Oryza sativa LOC_Os12g03880 (60S acidic ribosomal protein P0)

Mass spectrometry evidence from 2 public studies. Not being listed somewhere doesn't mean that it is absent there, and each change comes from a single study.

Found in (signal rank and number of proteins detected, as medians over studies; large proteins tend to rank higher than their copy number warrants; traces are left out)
leaf (Oryza sativa with Magnaporthe oryzae); #220 of 2300 (1 study)
shoot; #2900 of 4300 (1 study)
shoot (Oryza sativa with Rhizoctonia solani); #2900 of 4300 (1 study)